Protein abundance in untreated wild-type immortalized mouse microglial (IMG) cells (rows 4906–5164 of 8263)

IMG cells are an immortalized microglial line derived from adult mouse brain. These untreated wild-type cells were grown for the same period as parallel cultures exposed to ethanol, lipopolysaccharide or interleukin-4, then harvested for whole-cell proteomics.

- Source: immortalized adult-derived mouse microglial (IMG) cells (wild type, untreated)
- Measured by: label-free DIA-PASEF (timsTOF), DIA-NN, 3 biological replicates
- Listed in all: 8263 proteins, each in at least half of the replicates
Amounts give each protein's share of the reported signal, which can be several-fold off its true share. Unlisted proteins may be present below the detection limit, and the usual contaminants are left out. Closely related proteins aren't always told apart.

| gene | accession | amount (ppm) | seen in |
| --- | --- | --- | --- |
| Glrx2 | Q923X4 | 24 | 3/3 |
| Ap4s1 | Q9WVL1 | 24 | 3/3 |
| Fam120c | Q8C3F2 | 24 | 3/3 |
| Ttf1 | Q62187 | 24 | 3/3 |
| Wrap53 | Q8VC51 | 24 | 3/3 |
| Cmc1 | Q9CPZ8 | 24 | 3/3 |
| Akap11 | E9Q777 | 24 | 3/3 |
| Zfp790 | Q80ZX2 | 24 | 3/3 |
| Decr1 | Q9CQ62 | 24 | 3/3 |
| Actr5 | Q80US4 | 24 | 3/3 |
| Slc30a9 | Q5IRJ6 | 24 | 3/3 |
| Bmi1 | P25916 | 24 | 3/3 |
| Cfap97 | Q6ZPR1 | 24 | 3/3 |
| Wdfy1 | E9Q4P1 | 24 | 3/3 |
| Pias4 | Q9JM05 | 24 | 3/3 |
| Use1 | Q9CQ56 | 24 | 3/3 |
| Ythdc2 | B2RR83 | 24 | 3/3 |
| Sgsh | Q9EQ08 | 24 | 3/3 |
| Tssc4 | Q9JHE7 | 24 | 3/3 |
| Flnc | Q8VHX6 | 24 | 3/3 |
| Evi2a | P20934 | 24 | 3/3 |
| Tango2 | P54797 | 24 | 3/3 |
| Stx18 | Q8VDS8 | 24 | 3/3 |
| Grap | Q9CX99 | 24 | 3/3 |
| Lman2l | P59481 | 24 | 3/3 |
| Ebag9 | Q9D0V7 | 24 | 3/3 |
| Rab23 | P35288 | 24 | 3/3 |
| Ahsa2 | Q8N9S3 | 24 | 3/3 |
| Uqcrh | P99028 | 23 | 3/3 |
| Igsf6 | P0C6B7 | 23 | 3/3 |
| Elf1 | Q60775 | 23 | 3/3 |
| Cdc45 | Q9Z1X9 | 23 | 3/3 |
| Kifap3 | P70188 | 23 | 3/3 |
| Ptprs | B0V2N1 | 23 | 3/3 |
| Chek2 | Q9Z265 | 23 | 3/3 |
| Slmap | Q3URD3 | 23 | 3/3 |
| Trip10 | Q8CJ53 | 23 | 3/3 |
| Sugp1 | Q8CH02 | 23 | 3/3 |
| Phf14 | Q9D4H9 | 23 | 3/3 |
| Katnb1 | Q8BG40 | 23 | 3/3 |
| Ints8 | Q80V86 | 23 | 3/3 |
| L2hgdh | Q91YP0 | 23 | 3/3 |
| Arhgap22 | Q8BL80 | 23 | 3/3 |
| Kif3a | P28741 | 23 | 3/3 |
| Gxylt1 | Q3UHH8 | 23 | 3/3 |
| Hint2 | Q9D0S9 | 23 | 3/3 |
| Capn5 | O08688 | 23 | 3/3 |
| Eif2ak4 | Q9QZ05 | 23 | 3/3 |
| Stn1 | Q8K2X3 | 23 | 3/3 |
| Ormdl2 | Q9CQZ0 | 23 | 3/3 |
| Parg | O88622 | 23 | 3/3 |
| Abcg1 | Q64343 | 23 | 3/3 |
| Mier1 | Q5UAK0 | 23 | 3/3 |
| Mettl4 | Q3U034 | 23 | 3/3 |
| Tmem63a | Q91YT8 | 23 | 3/3 |
| Rps6ka5 | Q8C050 | 23 | 3/3 |
| Dhx32 | Q8BZS9 | 23 | 3/3 |
| Zdhhc3 | Q8R173 | 23 | 3/3 |
| Itpk1 | Q8BYN3 | 23 | 3/3 |
| Ccnf | P51944 | 23 | 3/3 |
| Mtg1 | Q8R2R6 | 23 | 3/3 |
| Phrf1 | A6H619 | 23 | 3/3 |
| Mix23 | Q8R3Q6 | 23 | 3/3 |
| Usp34 | Q6ZQ93 | 23 | 3/3 |
| Dsn1 | Q9CYC5 | 23 | 3/3 |
| Rad54l | P70270 | 23 | 3/3 |
| Rnf6 | Q9DBU5 | 23 | 3/3 |
| Gpr89 | Q8BS95 | 23 | 3/3 |
| Golph3l | Q8R088 | 23 | 3/3 |
| Ep400 | Q8CHI8 | 23 | 3/3 |
| Plekhh2 | Q8C115 | 23 | 3/3 |
| Hspa4l | P48722 | 23 | 3/3 |
| Peds1 | Q99LQ7 | 23 | 3/3 |
| Pik3r2 | O08908 | 23 | 3/3 |
| Gm7072 | A0A3B2WCF4 | 23 | 3/3 |
| Wdfy3 | Q6VNB8 | 23 | 3/3 |
| Rcn2 | Q8BP92 | 23 | 3/3 |
| Rasgrp3 | Q6NZH9 | 23 | 3/3 |
| Arl14ep | Q8BIX3 | 23 | 3/3 |
| Ctso | Q8BM88 | 23 | 3/3 |
| Klhl24 | Q8BRG6 | 23 | 3/3 |
| Supt3 | Q8BVY4 | 23 | 3/3 |
| Fundc1 | Q9DB70 | 23 | 3/3 |
| Tbcel | Q8C5W3 | 23 | 3/3 |
| Exoc8 | Q6PGF7 | 23 | 3/3 |
| Snx30 | Q8CE50 | 23 | 3/3 |
| Taf1b | P97358 | 23 | 3/3 |
| Fbxl18 | E9PYR1 | 23 | 3/3 |
| Dmap1 | Q9JI44 | 23 | 3/3 |
| Pak1 | O88643 | 23 | 3/3 |
| Pigb | Q9JJQ0 | 23 | 3/3 |
| Efr3a | Q8BG67 | 23 | 3/3 |
| Tpm4 | Q6IRU2 | 23 | 3/3 |
| Slc25a30 | Q9CR58 | 23 | 3/3 |
| Pop5 | Q9DB28 | 23 | 3/3 |
| Zfc3h1 | B2RT41 | 23 | 3/3 |
| Ankhd1 | E9PUR0 | 23 | 3/3 |
| Gamt | O35969 | 23 | 3/3 |
| Kif1c | O35071 | 23 | 3/3 |
| Ankrd10 | Q99LW0 | 23 | 3/3 |
| Dok1 | P97465 | 23 | 3/3 |
| Capn7 | Q9R1S8 | 23 | 3/3 |
| Cwc25 | Q9DBF7 | 23 | 3/3 |
| Crebbp | P45481 | 23 | 3/3 |
| Gpat4 | Q8K2C8 | 23 | 3/3 |
| Abcb11 | Q9QY30 | 23 | 3/3 |
| Wdr76 | A6PWY4 | 23 | 3/3 |
| Otud6b | Q8K2H2 | 23 | 3/3 |
| Snx20 | Q9D2Y5 | 23 | 3/3 |
| Pomp | Q9CQT5 | 23 | 3/3 |
| Ncor2 | Q9WU42 | 23 | 3/3 |
| Adam15 | O88839 | 23 | 3/3 |
| Pvr | Q8K094 | 23 | 3/3 |
| Gnpda2 | Q9CRC9 | 23 | 3/3 |
| Mbnl3 | Q8R003 | 23 | 3/3 |
| Etnk1 | Q9D4V0 | 23 | 3/3 |
| Jade3 | Q6IE82 | 23 | 3/3 |
| Zdhhc20 | Q5Y5T1 | 23 | 3/3 |
| Rxrb | P28704 | 23 | 3/3 |
| Chrac1 | Q9JKP8 | 23 | 3/3 |
| Pdpr | Q7TSQ8 | 23 | 3/3 |
| Nfatc2 | Q60591 | 23 | 3/3 |
| Faap100 | A2ACJ2 | 23 | 3/3 |
| Grm1 | P97772 | 23 | 3/3 |
| Zfp971 | A2BFG8 | 23 | 3/3 |
| Trabd | Q99JY4 | 23 | 3/3 |
| Mmtag2 | Q99LX5 | 23 | 3/3 |
| Trip4 | Q9QXN3 | 23 | 3/3 |
| Fars2 | Q99M01 | 23 | 3/3 |
| Zfp91 | Q62511 | 23 | 3/3 |
| Mau2 | Q9D2X5 | 23 | 3/3 |
| Ccdc88b | Q4QRL3 | 23 | 3/3 |
| Tnrc6b | Q8BKI2 | 22 | 3/3 |
| Tmem192 | Q9CXT7 | 22 | 3/3 |
| Them6 | Q80ZW2 | 22 | 3/3 |
| Mafg | O54790 | 22 | 3/3 |
| Commd10 | Q8JZY2 | 22 | 3/3 |
| Rmnd5a | Q80YQ8 | 22 | 3/3 |
| Qpct | Q9CYK2 | 22 | 3/3 |
| Ocrl | Q6NVF0 | 22 | 3/3 |
| Luzp1 | Q8R4U7 | 22 | 3/3 |
| Pxmp4 | Q9JJW0 | 22 | 3/3 |
| Hebp1 | Q9R257 | 22 | 3/3 |
| Themis2 | Q91YX0 | 22 | 3/3 |
| Kat14 | Q8CID0 | 22 | 3/3 |
| Atf1 | P81269 | 22 | 3/3 |
| Nufip1 | Q9QXX8 | 22 | 3/3 |
| Rbck1 | Q9WUB0 | 22 | 3/3 |
| Armh3 | Q6PD19 | 22 | 3/3 |
| Pdxp | P60487 | 22 | 3/3 |
| Adat3 | Q6PAT0 | 22 | 3/3 |
| Slc35b3 | Q922Q5 | 22 | 3/3 |
| Nkap | Q9D0F4 | 22 | 3/3 |
| Nfya | P23708 | 22 | 3/3 |
| Plekhf2 | Q91WB4 | 22 | 3/3 |
| Etv6 | P97360 | 22 | 3/3 |
| Rbl1 | Q64701 | 22 | 3/3 |
| Znf592 | Q8BHZ4 | 22 | 3/3 |
| Cyp27a1 | Q9DBG1 | 22 | 3/3 |
| Sorl1 | O88307 | 22 | 3/3 |
| Slc35a3 | Q8R1T4 | 22 | 3/3 |
| Gtf2h1 | Q9DBA9 | 22 | 3/3 |
| Sgo2a | Q7TSY8 | 22 | 3/3 |
| Fpgs | P48760 | 22 | 3/3 |
| Tdrkh | Q80VL1 | 22 | 3/3 |
| Itfg1 | Q99KW9 | 22 | 3/3 |
| Pikfyve | Q9Z1T6 | 22 | 3/3 |
| Slc20a1 | Q61609 | 22 | 3/3 |
| Atpaf1 | Q811I0 | 22 | 3/3 |
| Mkrn2 | Q9ERV1 | 22 | 3/3 |
| Sirt3 | Q8R104 | 22 | 3/3 |
| Rictor | Q6QI06 | 22 | 3/3 |
| Znf800 | Q0VEE6 | 22 | 3/3 |
| Agfg2 | Q80WC7 | 22 | 3/3 |
| Sft2d2 | Q8VD57 | 22 | 3/3 |
| Prr11 | Q8BHE0 | 22 | 3/3 |
| Rttn | Q8R4Y8 | 22 | 3/3 |
| Il1rn | P25085 | 22 | 3/3 |
| Smg8 | Q8VE18 | 22 | 3/3 |
| Polr2j | O08740 | 22 | 3/3 |
| Usp3 | Q91W36 | 22 | 3/3 |
| Dcaf11 | Q91VU6 | 22 | 3/3 |
| Usp33 | Q8R5K2 | 22 | 3/3 |
| Urgcp | Q5NCI0 | 22 | 3/3 |
| Rigi | Q6Q899 | 22 | 3/3 |
| Metap1d | Q9CPW9 | 22 | 3/3 |
| Zbtb7a | O88939 | 22 | 3/3 |
| Brat1 | Q8C3R1 | 22 | 3/3 |
| Lipt2 | Q9D009 | 22 | 3/3 |
| Uxs1 | Q91XL3 | 22 | 3/3 |
| Msi2 | Q920Q6 | 22 | 3/3 |
| Wrnip1 | Q91XU0 | 22 | 3/3 |
| Fndc3b | Q6NWW9 | 22 | 3/3 |
| Txlng | Q8BHN1 | 22 | 3/3 |
| Mthfsl | L7N466 | 22 | 3/3 |
| P3h1 | Q3V1T4 | 22 | 3/3 |
| Nfyc | P70353 | 22 | 3/3 |
| Mrpl43 | Q99N89 | 22 | 3/3 |
| Osbpl3 | Q9DBS9 | 22 | 3/3 |
| Fitm2 | P59266 | 22 | 3/3 |
| Nfkbib | Q60778 | 22 | 3/3 |
| Sfswap | Q3USH5 | 22 | 3/3 |
| Nsun4 | Q9CZ57 | 22 | 3/3 |
| Tap1 | P21958 | 22 | 3/3 |
| Osbpl7 | A2A716 | 22 | 3/3 |
| Cnot6l | Q8VEG6 | 22 | 3/3 |
| Camsap1 | A2AHC3 | 22 | 3/3 |
| Wac | Q924H7 | 22 | 3/3 |
| Acsl6 | Q91WC3 | 22 | 3/3 |
| Prmt9 | Q3U3W5 | 22 | 3/3 |
| Rce1 | P57791 | 22 | 3/3 |
| Neb | A0A571BF46 | 22 | 3/3 |
| Atm | Q62388 | 22 | 3/3 |
| Txndc15 | Q6P6J9 | 22 | 3/3 |
| Tvp23b | Q9D8T4 | 22 | 3/3 |
| Bbx | Q8VBW5 | 22 | 3/3 |
| Commd4 | Q9CQ02 | 22 | 3/3 |
| Slc27a1 | Q60714 | 22 | 3/3 |
| Sdf2 | Q9DCT5 | 22 | 3/3 |
| Edem3 | Q2HXL6 | 22 | 3/3 |
| Slc25a45 | Q8CFJ7 | 22 | 3/3 |
| Tysnd1 | Q9DBA6 | 22 | 3/3 |
| Mettl8 | A2AUU0 | 22 | 3/3 |
| Clspn | Q80YR7 | 22 | 3/3 |
| Kct2 | Q8K201 | 22 | 3/3 |
| Ice1 | E9Q286 | 22 | 3/3 |
| Neil1 | Q8K4Q6 | 22 | 3/3 |
| Ssr2 | Q9CPW5 | 22 | 3/3 |
| Atf7 | Q8R0S1 | 22 | 3/3 |
| Bub1b | Q9Z1S0 | 22 | 3/3 |
| Tgoln1 | Q62313 | 22 | 3/3 |
| Slc35a1 | Q61420 | 22 | 3/3 |
| Arl4c | P61208 | 22 | 3/3 |
| Nuak2 | Q8BZN4 | 22 | 3/3 |
| Sbf2 | E9PXF8 | 22 | 3/3 |
| Ssh2 | Q5SW75 | 22 | 3/3 |
| Arhgap31 | A6X8Z5 | 22 | 3/3 |
| Zbtb1 | Q91VL9 | 22 | 3/3 |
| Hemk2 | Q6SKR2 | 22 | 3/3 |
| Fbxo45 | Q8K3B1 | 22 | 3/3 |
| St6galnac4 | Q9R2B6 | 22 | 3/3 |
| Arpp19 | P56212 | 22 | 3/3 |
| Glmp | Q9JHJ3 | 22 | 3/3 |
| Oma1 | Q9D8H7 | 22 | 3/3 |
| Bloc1s3 | Q5U5M8 | 22 | 3/3 |
| Chtf18 | Q8BIW9 | 22 | 3/3 |
| Slc41a2 | Q8BYR8 | 22 | 3/3 |
| Dnajc15 | Q78YY6 | 22 | 3/3 |
| Crbn | Q8C7D2 | 22 | 3/3 |
| Gpalpp1 | Q69ZC8 | 21 | 3/3 |
| Ercc2 | O08811 | 21 | 3/3 |
| Zfand1 | Q8BFR6 | 21 | 3/3 |
| Tsen34 | Q8BMZ5 | 21 | 3/3 |
| Gcc1 | Q9D4H2 | 21 | 3/3 |
| Lrrc8d | Q8BGR2 | 21 | 3/3 |
| Syne2 | Q6ZWQ0 | 21 | 2/3 |
| Adam8 | Q05910 | 21 | 3/3 |
| Ccdc124 | Q9D8X2 | 21 | 3/3 |
| Osbpl1a | Q91XL9 | 21 | 3/3 |